# PE P-36:5

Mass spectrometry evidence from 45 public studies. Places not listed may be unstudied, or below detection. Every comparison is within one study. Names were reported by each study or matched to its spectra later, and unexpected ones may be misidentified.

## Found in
* blood plasma (Homo sapiens): 10 studies
* blood serum (Homo sapiens): 4 studies
* blood plasma (Mus musculus): 3 studies
* retina (Mus musculus): 3 studies
* sciatic nerve (Mus musculus): 3 studies
* kidney (Mus musculus): 2 studies
* liver (Mus musculus): 2 studies
* blood plasma (Rattus norvegicus): 2 studies
* colon (Rattus norvegicus): 2 studies
* eggs (Aedes albopictus): 1 study
* MDA-MB-468 cells (Homo sapiens): 1 study
* SKOV3IP1 cells (Homo sapiens): 1 study
* Huh7 cells (Homo sapiens): 1 study
* Huh-7 Lok cells (Homo sapiens): 1 study
* subcutaneous adipose tissue (Homo sapiens): 1 study
* GSC 8-11 cells (Homo sapiens): 1 study
* pancreatic cyst fluid (Homo sapiens): 1 study
* skeletal muscle (Homo sapiens): 1 study
* muscle (Homo sapiens): 1 study
* BT-549 cells (Homo sapiens): 1 study
* prostate (Homo sapiens): 1 study
* 22Rv1 cells (Homo sapiens): 1 study
* HCT116 cells (Homo sapiens): 1 study
* umbilical cord blood plasma (Homo sapiens): 1 study
* cord blood plasma (Homo sapiens): 1 study
* feces (Homo sapiens): 1 study
* thyroid (Homo sapiens): 1 study
* A549 cells (Homo sapiens): 1 study
* dorsal root ganglion (Mus musculus): 1 study
* skeletal muscle (Mus musculus): 1 study
* cerebral cortex (Mus musculus): 1 study
* supraspinatus muscle (Rattus norvegicus): 1 study
* distal colon (Rattus norvegicus): 1 study
* intestinal neoplasm (Rattus norvegicus): 1 study
* hippocampus (Rattus norvegicus): 1 study
* cortex (Rattus norvegicus): 1 study
* hypothalamus (Rattus norvegicus): 1 study
* gastrocnemius muscle (Rattus norvegicus): 1 study
* skeletal muscle (vastus lateralis) (Rattus norvegicus): 1 study
* heart (Rattus norvegicus): 1 study
* kidney (Rattus norvegicus): 1 study
* adrenal gland (Rattus norvegicus): 1 study
* spleen (Rattus norvegicus): 1 study
* ovary (Rattus norvegicus): 1 study
* lung (Rattus norvegicus): 1 study
* small intestine (Rattus norvegicus): 1 study
* liver (Rattus norvegicus): 1 study
* brown adipose tissue (Rattus norvegicus): 1 study
* white adipose tissue (Rattus norvegicus): 1 study
* vena cava (Rattus norvegicus): 1 study

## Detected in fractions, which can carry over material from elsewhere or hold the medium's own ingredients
* HT-29 cells, culture medium (Homo sapiens): 1 study
* Caco-2 cells, culture medium (Homo sapiens): 1 study
* gastrocnemius muscle, mitochondria (Rattus norvegicus): 1 study

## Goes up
* blood plasma of male C57BL/6 mice | high-fat diet vs control diet, at 16 weeks | 2.3x (n=10)
* colon of rats | fish oil vs control | 6.5x (n=3)
* colon of rats | fish oil vs no fish oil, both with AOM | 9.6x (n=3)
* distal colon of rats | fish oil vs no fish oil, without tumor | 9.5x (n=3)
* distal colon of rats | fish oil vs no fish oil, with tumor | 9.8x (n=3)
* dorsal root ganglia of male C57BL/6 mice | high-fat diet vs control diet, at 24 weeks | 1.6x (n=10)
* human HCT 116 colon carcinoma cells | outer layer of 3D spheroid vs 2D monolayer | 1.6x (n=4)
* sciatic nerve of mice | db/db diabetic vs db/m control | 1.6x (n=10)
* sciatic nerve of male C57BL/6 mice | high-fat diet vs control diet, at 16 weeks | 1.8x (n=10)
* sciatic nerve of male C57BL/6 mice | high-fat diet vs control diet, at 24 weeks | 2.1x (n=9)
* tibialis anterior muscle of mice | mdx/mTR vs wild type | 1.5x (n=6)
* left supraspinatus muscle of rats | 10 days after rotator cuff tear vs before tear | 1.7x (n=5)
* left supraspinatus muscle of rats | 30 days after rotator cuff tear vs before tear | 1.6x (n=5)
* left supraspinatus muscle of rats | 60 days after rotator cuff tear vs before tear | 1.7x (n=5)

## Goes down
* blood plasma of mice | db/db diabetic vs db/m control | 2x (n=5)

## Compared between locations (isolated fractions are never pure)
* Homo sapiens | cord blood vs first trimester maternal plasma | 3.5x lower (n=44)